Rattus norvegicus Sulfotransferase 1B1 (Sult1b1)

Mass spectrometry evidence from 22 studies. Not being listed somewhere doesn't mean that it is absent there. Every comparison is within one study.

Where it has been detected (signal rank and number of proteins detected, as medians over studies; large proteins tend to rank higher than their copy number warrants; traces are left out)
primary hepatocytes | #150 of 2200 (1 study)
liver | #250 of 3000 (14 studies, middle half 200 to 360)
liver microtissues | #380 of 880 (1 study)
urine | #620 of 1900 (1 study)
kidney | #960 of 4000 (6 studies, 670 to 1300)
colon | #650 of 1800 (1 study)
kidney tubules | #2300 of 5900 (1 study)
testis | #1900 of 2800 (1 study)

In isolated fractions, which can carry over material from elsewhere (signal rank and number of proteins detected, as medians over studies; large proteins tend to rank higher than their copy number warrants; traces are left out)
liver, microsomes | #1000 of 5400 (1 study)

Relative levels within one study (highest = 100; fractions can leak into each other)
liver 100, kidney 14
kidney 100

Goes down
liver of male Sprague-Dawley rats | pork protein diet vs casein diet | 1.9x (n=10)

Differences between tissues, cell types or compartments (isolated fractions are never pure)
Rattus norvegicus | brain vs liver | quantified only in liver (n=3)
Rattus norvegicus | kidney vs lung | 5x lower (n=8, technical repeats)
Rattus norvegicus | kidney vs liver | 5.1x lower (n=3)
Rattus norvegicus | tubules vs glomeruli, after ex vivo perifusion | 10x higher (n=3)
Rattus norvegicus | lung vs kidney | quantified only in kidney (n=4)
Rattus norvegicus | testis vs kidney | quantified only in kidney (n=4)
Rattus norvegicus | testis vs liver | quantified only in liver (n=3)